## Ogfod3 – 2-oxoglutarate and iron-dependent oxygenase domain-containing protein 3, Mus musculus [Q9D136]

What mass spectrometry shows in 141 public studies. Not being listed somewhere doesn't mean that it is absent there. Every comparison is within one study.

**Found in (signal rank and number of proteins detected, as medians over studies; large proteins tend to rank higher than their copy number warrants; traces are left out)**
* MIN6 cells [no. 1800 of 5600 (2 studies, 1100 to 2400)]
* glomerulus [no. 1800 of 5100 (2 studies, 1600 to 1900)]
* pancreas [no. 2200 of 7400 (2 studies, 1100 to 3200)]
* ovary [no. 2300 of 7900 (1 study)]
* Neuro-2a cells [no. 2200 of 6900 (3 studies, 1600 to 2300)]
* spinal cord stem cell cultures [no. 2600 of 7700 (1 study)]
* small intestine epithelium [no. 2100 of 4900 (1 study)]
* sperm [no. 2000 of 4200 (1 study)]
* oocytes and preimplantation embryos [no. 1600 of 2600 (1 study)]
* late 1-cell embryo [no. 2300 of 5200 (2 studies, 2100 to 2500)]
* MII oocytes [no. 2400 of 5200 (2 studies, 2200 to 2600)]
* colon [no. 3100 of 8800 (3 studies, 3000 to 4800)]
* dorsal root ganglion [no. 3200 of 8800 (2 studies)]
* Hepa 1-6 cells [no. 3000 of 7800 (1 study)]
* MH22a cells [no. 2700 of 6300 (1 study)]
* spermatocytes [no. 2900 of 7000 (1 study)]
* small intestine [no. 2800 of 6900 (1 study)]
* nucleus pulposus [no. 2300 of 4300 (1 study)]
* mast cells [no. 2900 of 6600 (1 study)]
* late 2-cell embryo [no. 2600 of 5200 (2 studies, 2300 to 2900)]
* jejunum [no. 3200 of 7600 (2 studies, 3000 to 3300)]
* induced regulatory T cells [no. 2300 of 3800 (1 study)]
* GT1-7 cells [no. 2300 of 3700 (1 study)]
* hematopoietic progenitor cells [no. 3100 of 6600 (1 study)]
* bone marrow inflammatory monocytes [no. 3100 of 6700 (1 study)]
* brain endothelial cells [no. 3300 of 7200 (1 study)]
* brown adipose tissue [no. 3500 of 7900 (1 study)]
* kidney tubules [no. 3100 of 6100 (2 studies, 3000 to 3300)]
* kidney [no. 3300 of 6800 (9 studies, middle half 3200 to 3700)]
* skeletal muscle [no. 3600 of 7500 (2 studies, 2800 to 4300)]
* NIH-3T3 cells [no. 3600 of 6800 (2 studies, 3200 to 4000)]
* microglia [no. 4000 of 8300 (2 studies, 3200 to 4800)]
* hepatocytes [no. 3700 of 7100 (2 studies, 3600 to 3800)]
* subcutaneous adipose tissue [no. 4100 of 8700 (1 study)]
* intestinal epithelial cells [no. 3800 of 7300 (1 study)]
* heart [no. 3500 of 6000 (3 studies, 3100 to 3900)]
* spermatogonia [no. 3900 of 7300 (1 study)]
* immortalized bone marrow-derived macrophages [no. 3300 of 5100 (1 study)]
* pancreatic islets [no. 3900 of 7200 (2 studies, 3700 to 4100)]
* liver [no. 3700 of 6500 (21 studies, middle half 3400 to 4500)]
* Th2 cells [no. 3900 of 7100 (1 study)]
* cardiomyocytes [no. 3600 of 5800 (2 studies, 3100 to 4000)]
* immortalized macrophages [no. 3300 of 4900 (1 study)]
* visceral adipose tissue [no. 4400 of 8700 (1 study)]
* MEF cells [no. 3400 of 5100 (1 study)]
* cultured microglia [no. 4000 of 7000 (1 study)]
* cardiac outflow tract [no. 3800 of 6200 (1 study)]
* lung [no. 4600 of 9100 (3 studies, 2000 to 5500)]
* NSC-34 cells [no. 3900 of 6300 (1 study)]
* bone marrow-derived macrophages [no. 4400 of 7800 (3 studies, 4400 to 5200)]
* pancreatic epithelial cells [no. 3700 of 5400 (1 study)]
* T cells [no. 4300 of 7400 (1 study)]
* subcutaneous white adipose tissue [no. 4200 of 7100 (2 studies, 4100 to 4400)]
* colon epithelium (Mus musculus with Citrobacter rodentium) [no. 4100 of 6300 (1 study)]
* gonadal adipose tissue [no. 4100 of 6400 (1 study)]
* posterior presomitic mesoderm [no. 4500 of 7800 (1 study)]
* embryonic stem cells [no. 4300 of 7000 (6 studies, 2300 to 4800)]
* muscle stem cells [no. 4300 of 6900 (1 study)]
* IMG microglial cells [no. 4500 of 7700 (2 studies, 4000 to 5100)]
* diaphragm [no. 4100 of 6100 (1 study)]
* cytotoxic T cells [no. 4300 of 6800 (2 studies, 4200 to 4300)]
* pancreatic cancer cells [no. 4400 of 7100 (1 study)]
* CD8+ T cells [no. 4600 of 7400 (4 studies, 3500 to 4800)]
* splenic red pulp macrophages [no. 4300 of 6400 (1 study)]
* somites [no. 4700 of 7800 (1 study)]
* embryonic fibroblasts [no. 4800 of 8200 (3 studies, 3700 to 5900)]
* BV-2 cells [no. 4500 of 7100 (2 studies, 4300 to 4700)]
* N9 microglia [no. 4300 of 6300 (1 study)]
* round spermatids [no. 4600 of 7000 (1 study)]
* C2C12 cells [no. 4700 of 7200 (1 study)]
* spleen [no. 5000 of 8100 (3 studies, 4900 to 5200)]
* peritoneal macrophages [no. 4600 of 6800 (1 study)]
* adipose tissue [no. 4500 of 6500 (1 study)]
* gonadal white adipocytes [no. 4900 of 7600 (1 study)]
* anterior presomitic mesoderm [no. 5000 of 7800 (1 study)]
* kidney glomerulus [no. 5300 of 8800 (1 study)]
* podocytes [no. 4900 of 7400 (1 study)]
* testis [no. 5400 of 8400 (3 studies, 2700 to 5700)]
* activated B cells [no. 5200 of 7800 (2 studies, 4700 to 5600)]
* hepatoma cells [no. 5500 of 8600 (1 study)]
* brain [no. 5300 of 8100 (2 studies, 4900 to 5700)]
* blood progenitor cells [no. 5700 of 8300 (1 study)]

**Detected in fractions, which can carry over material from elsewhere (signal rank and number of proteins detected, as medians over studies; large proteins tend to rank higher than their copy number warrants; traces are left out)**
* GT1-7 cells, light organelle pellet [no. 830 of 3500 (1 study)]
* mesothelial cells, membranes [no. 1400 of 6000 (1 study)]
* bone marrow, membranes [no. 2300 of 8500 (1 study)]

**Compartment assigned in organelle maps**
* endoplasmic reticulum and golgi apparatus [E14TG2a cells]

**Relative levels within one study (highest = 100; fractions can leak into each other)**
* MII oocytes 100, late 1-cell embryo 99, 4-cell embryo 79, late 2-cell embryo 78, down to morula 45
* dorsal root ganglion 100, paw skin 22, dorsal spinal cord 16, sciatic nerve 15
* fractions of neural stem cells: nucleus 100, whole 40, cytosol 15
* fractions of 4T1 cells: motile vesicles 100, 2800 g pellet 67, blebbisomes 36, large extracellular vesicles 22, down to small extracellular vesicles 4

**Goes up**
* whole aorta of Srf-floxed mice treated with tamoxifen; smooth muscle Srf knockout vs Cre-negative control: 1.9x (n=6)
* primary B cells from mouse lymph nodes, activated in culture; LPS + IL-4 stimulation vs naive: 4.7x (n=3)
* primary B cells from mouse lymph nodes; activated vs naive: 3.5x (n=3)
* CD19+ B cells sorted from lymph nodes of adult C57BL/6 mice; LPS and IL-4 (24 h) vs naive: 1.9x (n=3)
* B cells purified from lymph nodes of adult C57BL/6 mice; anti-CD40 (40 h) vs naive: 1.9x (n=3)
* B cells purified from lymph nodes of adult C57BL/6 mice; anti-CD40 + IL-4 (40 h) vs naive: 3.5x (n=3)
* B cells purified from lymph nodes of adult C57BL/6 mice; anti-IgM (40 h) vs naive: 3x (n=3)
* B cells purified from lymph nodes of adult C57BL/6 mice; anti-IgM + anti-CD40 (40 h) vs naive: 2.5x (n=3); this study has 2 more such comparisons
* CD8+ T cells from wild-type mice; CD3/CD28 stimulation for 48 h vs not stimulated, Foxk1 knockout: 2.1x (n=4)
* mouse embryonic fibroblasts and early iPSC colonies during reprogramming with Yamanaka factors; CYLD-deficient vs wild-type, day 4 of reprogramming: 1.7x (n=3)
* mouse embryonic fibroblasts and early iPSC colonies during reprogramming with Yamanaka factors; day 3 vs day 0 of reprogramming, wild-type: quantified only in WT day 3 (n=3)
* mouse embryonic fibroblasts and early iPSC colonies during reprogramming with Yamanaka factors; day 3 vs day 0 of reprogramming, CYLD-deficient: 2.8x (n=3)
* mouse embryonic stem cell-derived gastruloids; 96 h vs 0 h: 1.7x (n=3)
* mouse embryonic stem cell-derived gastruloids; 120 h vs 0 h: 1.8x (n=3)
* liver of male C57BL/6 mice; NPLC0393 vs no NPLC0393, both with CCl4: 1.9x (n=3)
* lung tissue of mice; bleomycin-induced fibrosis at day 28 vs healthy day 0: 1.7x (n=4)
* quiescent primary lung fibroblasts from mice, grown to confluence in culture; 32 °C vs 37 °C, both in 350 mOsm/l medium: 1.6x (n=2)
* mouse embryonic fibroblast (MEF) cells; osmotic stress (sucrose 450 mosm/L, 24 h) vs control medium, both mock transfected: 1.7x (n=5)
* mouse embryonic fibroblast (MEF) cells; osmotic stress (sucrose 450 mosm/L, 24 h) vs control medium, both Bpgm knockdown: 1.7x (n=5)
* CD11b-positive microglia isolated from cerebrum of mice; APP NL-G-F knock-in vs wild type, 12 months old: quantified only in APP-KI 12 mo (n=3)
* oocytes isolated from mouse ovaries; postnatal day 5 vs day 2: 4.8x (n=6)
* sorted male germ cells from mouse testis; early pachytene vs zygotene spermatocytes: 1.5x (n=3)

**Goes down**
* mouse oocytes and preimplantation embryos; 8-cell embryo vs 4-cell embryo: 1.6x (n=3)
* adipocyte-derived extracellular vesicles from epididymal white adipose tissue of male C57BL/6J mice, isolated by ultracentrifugation; obese vs lean mice, ultracentrifugation-isolated AdEVs: 1.8x (n=4)
* mouse embryonic stem cells (E14TG2a) differentiated towards epiblast-like cells; 48 h of epiblast-like cell induction vs untreated: 1.7x (n=4)
* mouse embryonic stem cells (E14TG2a) differentiated towards epiblast-like cells; 72 h of epiblast-like cell induction vs untreated: 2.3x (n=4)
* mouse E14Tg2a embryonic stem cells; serum/LIF steady state vs 2iL ground state: 5.7x (n=3)
* mouse E14Tg2a embryonic stem cells; epiblast-like stem cells (72 h) vs 2iL ground state: 3.5x (n=3)
* mouse E14Tg2a embryonic stem cells; 2iL to serum/LIF for 1 day vs 2iL: 3.7x (n=3)
* mouse E14Tg2a embryonic stem cells; 2iL to serum/LIF for 3 days vs 2iL: 3.4x (n=3)
* mouse E14Tg2a embryonic stem cells; 2iL to serum/LIF for 7 days vs 2iL: 4.2x (n=3)
* SILAC heavy-labelled mouse MIN6 insulinoma cells; lean-mouse adipocyte EVs (SEC) vs vehicle: 1.7x (n=4)
* SILAC heavy-labelled mouse MIN6 insulinoma cells; obese-mouse adipocyte EVs (ultracentrifugation) vs vehicle: 1.9x (n=4)
* oocytes isolated from mouse ovaries; postnatal day 15 vs day 10: 1.7x (n=6)
* sciatic nerve of C57BL/6J mice; 14-week-old vs 4-week-old females: quantified only in female 4 wk (n=3)
* sorted male germ cells from mouse testis; early diplotene vs late pachytene spermatocytes: 2.5x (n=3)
* spleen of C57BL/6J mice; 8 weeks vs 4 weeks of age: 1.8x (n=10)
* superior mesenteric artery of 14-week-old mice; smooth muscle-specific LRP1 knockout vs wild type: quantified only in wild type (n=4)
* visceral white adipose tissue of adult male C57BL/6 mice; high-fat diet vs control diet: 1.9x (n=6)
* visceral white adipose tissue of adult male C57BL/6 mice; high-fat diet in low responders vs control diet: 1.6x (n=6)

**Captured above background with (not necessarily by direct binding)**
* streptavidin pull-downs of mitochondrial proximity-labeled proteins from dissociated kidney cells of healthy C57BL/6 mice; photocatalyst CAT-S labeling vs no-catalyst control: 2.7x (n=3)

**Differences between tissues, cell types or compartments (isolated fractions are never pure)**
* extracellular vesicles from mouse 4T1 breast cancer cells; MoVes vs small EVs: 25x higher (n=3)
* extracellular vesicles from mouse 4T1 breast cancer cells; MoVes vs large EVs: 4x higher (n=3)
* Mus musculus; dorsal spinal cord vs dorsal root ganglia: 6.2x lower (n=6)
* Mus musculus nuclear extract; kidney vs liver, ZT10: 2.7x higher (n=3)
* Mus musculus nuclear extract; lung vs liver, ZT7: 3.8x lower (n=3)
* mouse neural stem cells; nucleus vs whole cell input: 2.2x higher (n=4)
* mouse neural stem cells; nucleus vs cytosol: 5.6x higher (n=4)